## ZMO0693, OsmC family protein in Zymomonas mobilis

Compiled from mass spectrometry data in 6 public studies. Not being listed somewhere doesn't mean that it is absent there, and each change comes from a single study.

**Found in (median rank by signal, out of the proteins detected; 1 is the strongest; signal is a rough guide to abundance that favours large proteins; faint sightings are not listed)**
cultured cells | rank 350 of 1500 (6 studies, 250 to 410)

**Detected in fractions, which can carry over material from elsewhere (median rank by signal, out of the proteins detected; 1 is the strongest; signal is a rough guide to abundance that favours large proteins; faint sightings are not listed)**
cultured cells, culture medium | rank 240 of 1200 (1 study)

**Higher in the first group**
Zymomonas mobilis ZM4 cultures in minimal glucose medium | oxygen exposure for 60 min vs anaerobic time zero | 1.5-fold (n=3)
cell pellets of Zymomonas mobilis ZM4 expressing Caulobacter crescentus glycosyl hydrolase GH3 | cellobiose-adapted growth vs glucose growth | 4.1-fold (n=3)
cell pellets of Zymomonas mobilis ZM4 expressing Caulobacter crescentus glycosyl hydrolase GH3 | sucrose-adapted growth vs glucose growth | 2-fold (n=3)
extracellular fraction (culture supernatant) of Zymomonas mobilis ZM4 expressing Caulobacter crescentus glycosyl hydrolase GH3 | cellobiose-adapted growth vs glucose growth | 2.3-fold (n=3)
Zymomonas mobilis ZM4 cells grown in rich medium with glucose | aerobic vs anaerobic growth, rich medium, growth phase | 3.6-fold (n=3)
Zymomonas mobilis ZM4 cells grown in rich medium with glucose | aerobic vs anaerobic growth, rich medium, stationary phase | 4.2-fold (n=3)
anaerobic minimal-medium cultures of Zymomonas mobilis ZM4 grown on glucose | 6 h vs first sample during ammonium-limited shift to N2 fixation | 4.1-fold (n=3)
Zymomonas mobilis ZM4 cultures grown anaerobically | 100% hydrolysate vs minimal medium | 2.6-fold (n=3)
Zymomonas mobilis ZM4 cultures grown anaerobically | 0.1 M isobutanol vs untreated minimal medium | 1.6-fold (n=4)
Zymomonas mobilis ZM4 cultures grown anaerobically | 0.15 M isobutanol vs untreated minimal medium | 2.5-fold (n=4)